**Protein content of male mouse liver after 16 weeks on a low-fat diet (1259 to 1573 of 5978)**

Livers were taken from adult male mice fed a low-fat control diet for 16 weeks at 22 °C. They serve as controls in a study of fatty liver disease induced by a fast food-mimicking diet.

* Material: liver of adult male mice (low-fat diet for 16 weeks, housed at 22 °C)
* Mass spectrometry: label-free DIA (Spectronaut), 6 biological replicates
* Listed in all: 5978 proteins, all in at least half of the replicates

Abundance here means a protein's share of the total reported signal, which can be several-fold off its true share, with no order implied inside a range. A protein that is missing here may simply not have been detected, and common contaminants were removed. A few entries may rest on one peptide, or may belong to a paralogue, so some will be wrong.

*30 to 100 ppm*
Symbol	Name
A1cf	APOBEC1 complementation factor
Aacs	Acetoacetyl-CoA synthetase
Abca9	ATP-binding cassette sub-family A member 9
Abcc2	ATP-binding cassette sub-family C member 2
Abcc6	ATP-binding cassette sub-family C member 6
Abcg2	Broad substrate specificity ATP-binding cassette transporter ABCG2
Abhd11	sn-1-specific diacylglycerol lipase ABHD11
Acbd5	Acyl-CoA-binding domain-containing protein 5
Acot12	Acetyl-coenzyme A thioesterase
Acp6	Lysophosphatidic acid phosphatase type 6
Acsm3	Acyl-coenzyme A synthetase ACSM3, mitochondrial
Acss2	Acetyl-coenzyme A synthetase, cytoplasmic
Actr2	Actin-related protein 2
Acy1	Aminoacylase-1
Adh4	All-trans-retinol dehydrogenase [NAD(+)] ADH4
Adss2	Adenylosuccinate synthetase isozyme 2
Adtrp	Androgen-dependent TFPI-regulating protein
Afg3l2	Mitochondrial inner membrane m-AAA protease component AFG3L2
Afmid	Kynurenine formamidase
Agpat3	1-acyl-sn-glycerol-3-phosphate acyltransferase gamma
Akr1e2	1,5-anhydro-D-fructose reductase
Amt	Aminomethyltransferase, mitochondrial
Ankzf1	tRNA endonuclease ANKZF1
Anxa11	Annexin A11
Anxa4	Annexin A4
Ap1m1	AP-1 complex subunit mu-1
Apex1	DNA repair nuclease/redox regulator APEX1
Apoc3	Apolipoprotein C-III
Apool	MICOS complex subunit Mic27
Arap3	Arf-GAP with Rho-GAP domain, ANK repeat and PH domain-containing protein 3
Arf6	ADP-ribosylation factor 6
Arl1	ADP-ribosylation factor-like protein 1
Arl6ip5	PRA1 family protein 3
Arl8b	ADP-ribosylation factor-like protein 8B
Arpc2	Actin-related protein 2/3 complex subunit 2
Arpc3	Actin-related protein 2/3 complex subunit 3
As3mt	Arsenite methyltransferase
Asph	Aspartyl/asparaginyl beta-hydroxylase
Atad1	Outer mitochondrial transmembrane helix translocase
Atg3	Ubiquitin-like-conjugating enzyme ATG3
Atic	Bifunctional purine biosynthesis protein ATIC
Atp2a1	Sarcoplasmic/endoplasmic reticulum calcium ATPase 1
Atp2a2	Sarcoplasmic/endoplasmic reticulum calcium ATPase 2
Atp6v0d1	V-type proton ATPase subunit d 1
Atp6v1a	V-type proton ATPase catalytic subunit A
Blvra	Biliverdin reductase A
Brd9	Bromodomain-containing protein 9
C4b	Complement C4-B
Ca14	Carbonic anhydrase 14
Calu	Calumenin
Caprin1	Caprin-1
Cbl	E3 ubiquitin-protein ligase CBL
Cd68	Macrosialin
Cd81	CD81 antigen
Cdo1	Cysteine dioxygenase type 1
Cfd	Complement factor D
Cfh	Complement factor H
Cldn3	Claudin-3
Clic5	Chloride intracellular channel protein 5
Clint1	Clathrin interactor 1
Clpx	ATP-dependent clpX-like chaperone, mitochondrial
Clta	Clathrin light chain A
Clu	Clusterin
Cluh	Clustered mitochondria protein homolog
Cmas	N-acylneuraminate cytidylyltransferase
Cnbp	CCHC-type zinc finger nucleic acid binding protein
Coq10b	Coenzyme Q-binding protein COQ10 homolog B, mitochondrial
Cox6a1	Cytochrome c oxidase subunit 6A1, mitochondrial
Cp	Ceruloplasmin
Creld2	Protein disulfide isomerase Creld2
Cryzl2	Quinone oxidoreductase-like protein 2
Cyp2c37	Cytochrome P450 2C37
Cyp2c40	Cytochrome P450 2C40
Cyp4f14	Leukotriene-B4 omega-hydroxylase 3
Dap	Death-associated protein 1
Dctn2	Dynactin subunit 2
Ddx6	Probable ATP-dependent RNA helicase DDX6
Dixdc1	Dixin
Dnaja1	DnaJ homolog subfamily A member 1
Dnm2	Dynamin-2
Dnttip2	Deoxynucleotidyltransferase terminal-interacting protein 2
Dpysl2	Dihydropyrimidinase-related protein 2
Dync1h1	Cytoplasmic dynein 1 heavy chain 1
Dynll1	Dynein light chain 1, cytoplasmic
Dynll2	Dynein light chain 2, cytoplasmic
Edf1	Endothelial differentiation-related factor 1
Efhd2	EF-hand domain-containing protein D2
Egfr	Epidermal growth factor receptor
Eif1	Eukaryotic translation initiation factor 1
Eif2s2	Eukaryotic translation initiation factor 2 subunit 2
Eif3b	Eukaryotic translation initiation factor 3 subunit B
Eif3e	Eukaryotic translation initiation factor 3 subunit E
Eif3g	Eukaryotic translation initiation factor 3 subunit G
Eif3h	Eukaryotic translation initiation factor 3 subunit H
Eif3j1/Eif3j2	Eukaryotic translation initiation factor 3 subunit J-A
Eif5	Eukaryotic translation initiation factor 5
Eif5b	Eukaryotic translation initiation factor 5B
Eif6	Eukaryotic translation initiation factor 6
Elavl1	ELAV-like protein 1
Elob	Elongin-B
Emc1	ER membrane protein complex subunit 1
Enpep	Glutamyl aminopeptidase
Ewsr1	RNA-binding protein EWS
Fabp3	Fatty acid-binding protein, heart
Fabp5	Fatty acid-binding protein 5
Fahd1	Oxaloacetate tautomerase FAHD1, mitochondrial
Fahd2a	Oxaloacetate tautomerase Fahd2a, mitochondrial
FAM120A	Constitutive coactivator of PPAR-gamma-like protein 1
Fam210a	Protein FAM210A
Farsa	Phenylalanine--tRNA ligase alpha subunit
Fcgr2	Low affinity immunoglobulin gamma Fc region receptor II
Fermt2	Fermitin family homolog 2
Flna	Filamin-A
Fus	RNA-binding protein FUS
G3bp1	Ras GTPase-activating protein-binding protein 1
Gale	UDP-glucose 4-epimerase
Gart	Trifunctional purine biosynthetic protein adenosine-3
Gchfr	GTP cyclohydrolase 1 feedback regulatory protein
Gck	Hexokinase-4
Gcn1	Stalled ribosome sensor GCN1
Ggcx	Vitamin K-dependent gamma-carboxylase
Gls	Glutaminase kidney isoform, mitochondrial
Glyctk	Glycerate kinase
Gng12	Guanine nucleotide-binding protein G(I)/G(S)/G(O) subunit gamma-12
Gnpnat1	Glucosamine 6-phosphate N-acetyltransferase
Gpam	Glycerol-3-phosphate acyltransferase 1, mitochondrial
Grn	Progranulin
Gspt1	Eukaryotic peptide chain release factor GTP-binding subunit ERF3A
Gtf2h4	General transcription factor IIH subunit 4
Gusb	Beta-glucuronidase
H2-D1	H-2 class I histocompatibility antigen, D-B alpha chain
H3-5/H3-3a	Histone H3.3C
Hdgf	Hepatoma-derived growth factor
Hdhd3	Haloacid dehalogenase-like hydrolase domain-containing protein 3
Hm13	Signal peptide peptidase
Hnrnpa1	Heterogeneous nuclear ribonucleoprotein A1
Hrg	Histidine-rich glycoprotein
Hsd17b6	17-beta-hydroxysteroid dehydrogenase type 6
Hspa1a	Heat shock 70 kDa protein 1A
Hspb8	Heat shock protein beta-8
Hspg2	Basement membrane-specific heparan sulfate proteoglycan core protein
Idh3g	Isocitrate dehydrogenase [NAD] subunit gamma 1, mitochondrial
Ifitm3	Interferon-induced transmembrane protein 3
Iigp1	Interferon-inducible GTPase 1
Impa1	Inositol monophosphatase 1
Itih4	Inter alpha-trypsin inhibitor, heavy chain 4
Kifap3	Kinesin-associated protein 3
L2hgdh	L-2-hydroxyglutarate dehydrogenase, mitochondrial
Lars1	Leucine--tRNA ligase, cytoplasmic
Ldah	Lipid droplet-associated hydrolase
Lgals1	Galectin-1
Lgals3bp	Galectin-3-binding protein
Lhpp	Phospholysine phosphohistidine inorganic pyrophosphate phosphatase
Lmnb1	Lamin-B1
Lyplal1	Lysophospholipase-like protein 1
Magi1	Membrane-associated guanylate kinase, WW and PDZ domain-containing protein 1
Mars1	Methionine--tRNA ligase, cytoplasmic
Mat2a	S-adenosylmethionine synthase isoform type-2
Mbnl1	Muscleblind-like protein 1
Mia2	Melanoma inhibitory activity protein 2
Micos13	MICOS complex subunit MIC13
Mix23	Protein MIX23
Mlycd	Malonyl-CoA decarboxylase, mitochondrial
Mrc1	Macrophage mannose receptor 1
Mrps28	Small ribosomal subunit protein bS1m
mt-Co3	Cytochrome c oxidase subunit 3
Mt-Cyb	Cytochrome b
Mt1	Metallothionein-1
Mtdh	Protein LYRIC
Mthfs	5-formyltetrahydrofolate cyclo-ligase
Mtx2	Metaxin-2
Mup17	Major urinary protein 17
Mup3	Major urinary protein 3
Mvp	Major vault protein
Mydgf	Myeloid-derived growth factor
Myl9	Myosin regulatory light polypeptide 9
Myof	Myoferlin
Mzb1	Marginal zone B- and B1-cell-specific protein
Napa	Alpha-soluble NSF attachment protein
Nat8	N-acetyltransferase 8
Naxd	ATP-dependent (S)-NAD(P)H-hydrate dehydratase
Ndufa1	NADH dehydrogenase [ubiquinone] 1 alpha subcomplex subunit 1
Ndufa11	NADH dehydrogenase [ubiquinone] 1 alpha subcomplex subunit 11
Ndufa6	NADH dehydrogenase [ubiquinone] 1 alpha subcomplex subunit 6
Ndufb4	NADH dehydrogenase [ubiquinone] 1 beta subcomplex subunit 4
Ndufb9	NADH dehydrogenase [ubiquinone] 1 beta subcomplex subunit 9
Ndufs6	NADH dehydrogenase [ubiquinone] iron-sulfur protein 6, mitochondrial
Ndufs8	NADH dehydrogenase [ubiquinone] iron-sulfur protein 8, mitochondrial
Nhsl1	NHS-like protein 1
Nmt1	Glycylpeptide N-tetradecanoyltransferase 1
Nop56	Nucleolar protein 56
Npepl1	Probable aminopeptidase NPEPL1
Nras	GTPase NRas
Nsdhl	Sterol-4-alpha-carboxylate 3-dehydrogenase, decarboxylating
Nsfl1c	NSFL1 cofactor p47
Nucb1	Nucleobindin-1
Nudt12	NAD-capped RNA hydrolase NUDT12
Obscn	Obscurin
Opa3	Optic atrophy 3 protein homolog
P01746	Ig heavy chain V region 93G7
P01864	Ig gamma-2A chain C region secreted form
Pacsin2	Protein kinase C and casein kinase substrate in neurons protein 2
Pals2	Protein PALS2
Pdcd6	Programmed cell death protein 6
Pdcd6ip	Programmed cell death 6-interacting protein
Pdhb	Pyruvate dehydrogenase E1 component subunit beta, mitochondrial
Pepd	Xaa-Pro dipeptidase
Pfkfb1	6-phosphofructo-2-kinase/fructose-2,6-bisphosphatase 1
Pgm3	Phosphoacetylglucosamine mutase
Phka1	Phosphorylase b kinase regulatory subunit alpha, skeletal muscle isoform
Phyhd1	Phytanoyl-CoA dioxygenase domain-containing protein 1
Picalm	Phosphatidylinositol-binding clathrin assembly protein
Pigr	Polymeric immunoglobulin receptor
Pik3ca	Phosphatidylinositol 4,5-bisphosphate 3-kinase catalytic subunit alpha isoform
Plg	Plasminogen
Poldip2	Polymerase delta-interacting protein 2
Ppfia2	Liprin-alpha-2
Ppid	Peptidyl-prolyl cis-trans isomerase D
Ppp1cb	Serine/threonine-protein phosphatase PP1-beta catalytic subunit
Prdx4	Peroxiredoxin-4
Preb	Guanine nucleotide-exchange factor SEC12
Prkar2a	cAMP-dependent protein kinase type II-alpha regulatory subunit
Prkdc	DNA-dependent protein kinase catalytic subunit
Psip1	PC4 and SFRS1-interacting protein
Psmb3	Proteasome subunit beta type-3
Psmb7	Proteasome subunit beta type-7
Psmc4	26S proteasome regulatory subunit 6B
Psmd12	26S proteasome non-ATPase regulatory subunit 12
Psmd14	26S proteasome non-ATPase regulatory subunit 14
Psmd6	26S proteasome non-ATPase regulatory subunit 6
Psmd8	26S proteasome non-ATPase regulatory subunit 8
Ptbp3	Polypyrimidine tract-binding protein 3
Rab18	Ras-related protein Rab-18
Rabl3	Rab-like protein 3
Rbmxl1	RNA binding motif protein, X-linked-like-1
Rexo2	Oligoribonuclease, mitochondrial
Rmdn2	Regulator of microtubule dynamics protein 2
Rmdn3	Regulator of microtubule dynamics protein 3
Romo1	Reactive oxygen species modulator 1
RTRAF	RNA transcription, translation and transport factor protein
Samhd1	Deoxynucleoside triphosphate triphosphohydrolase SAMHD1
Sarnp	SAP domain-containing ribonucleoprotein
Sars1	Serine--tRNA ligase, cytoplasmic
Scarb1	Scavenger receptor class B member 1
Scarb2	Lysosome membrane protein 2
Scly	Selenocysteine lyase
Scrn2	Secernin-2
Sdf2l1	Stromal cell-derived factor 2-like protein 1
Sec23ip	SEC23-interacting protein
Sec63	Translocation protein SEC63 homolog
Septin11	Septin-11
Septin7	Septin-7
Serpina3m	Serine protease inhibitor A3M
Sh3bgrl	Adapter Sh3bgrl
Slc22a1	Solute carrier family 22 member 1
Slc25a45	Solute carrier family 25 member 45
Slc26a1	Sulfate anion transporter 1
Slc27a1	Long-chain fatty acid transport protein 1
Slc35d1	Nucleotide sugar transporter SLC35D1
Slc67a1	Solute carrier family 22 member 18
Snrnp70	U1 small nuclear ribonucleoprotein 70 kDa
Snrpa	U1 small nuclear ribonucleoprotein A
Snrpd2	Small nuclear ribonucleoprotein Sm D2
Snrpd3	Small nuclear ribonucleoprotein Sm D3
Snrpe	Small nuclear ribonucleoprotein E
Snx2	Sorting nexin-2
Snx5	Sorting nexin-5
Sorbs2	Sorbin and SH3 domain-containing protein 2
Spryd4	SPRY domain-containing protein 4
Sptbn1	Spectrin beta chain, non-erythrocytic 1
Srprb	Signal recognition particle receptor subunit beta
Srsf6	Serine/arginine-rich splicing factor 6
Ssbp1	Single-stranded DNA-binding protein, mitochondrial
Stom	Stomatin
Sub1	Activated RNA polymerase II transcriptional coactivator p15
Syncrip	Heterogeneous nuclear ribonucleoprotein Q
Synj2bp	Synaptojanin-2-binding protein
Taco1	Translational activator of cytochrome c oxidase 1
Tagln2	Transgelin-2
Tardbp	TAR DNA-binding protein 43
Tbca	Tubulin-specific chaperone A
Tfam	Transcription factor A, mitochondrial
Timm44	Mitochondrial import inner membrane translocase subunit TIM44
Timm8a1	Mitochondrial import inner membrane translocase subunit Tim8 A
Tm9sf3	Transmembrane 9 superfamily member 3
Tma7	Translation machinery-associated protein 7
Tmem135	Transmembrane protein 135
Tmem167a	Protein kish-A
Tmem214	Transmembrane protein 214
Tmem254	Transmembrane protein 254
Tpp1	Tripeptidyl-peptidase 1
Trim12a	Tripartite motif-containing protein 12A
Trim28	Transcription intermediary factor 1-beta
Trip10	Cdc42-interacting protein 4
Tubb2a	Tubulin beta-2A chain
Tubgcp2	Gamma-tubulin complex component 2
Twf1	Twinfilin-1
Twf2	Twinfilin-2
Txndc17	Thioredoxin domain-containing protein 17
Ufc1	Ubiquitin-fold modifier-conjugating enzyme 1
Ufd1	Ubiquitin recognition factor in ER-associated degradation protein 1
Ufl1	E3 UFM1-protein ligase 1
Upb1	Beta-ureidopropionase
Upf1	Regulator of nonsense transcripts 1
Urod	Uroporphyrinogen decarboxylase
Usp10	Ubiquitin carboxyl-terminal hydrolase 10
Usp14	Ubiquitin carboxyl-terminal hydrolase 14
Vapa	Vesicle-associated membrane protein-associated protein A
Vta1	Vacuolar protein sorting-associated protein VTA1 homolog
Vwa5a	von Willebrand factor A domain-containing protein 5A
Wdr41	WD repeat-containing protein 41
Wdr89	WD repeat-containing protein 89
Wdsub1	WD repeat, SAM and U-box domain-containing protein 1
Ywhah	14-3-3 protein eta
Ywhaq	14-3-3 protein theta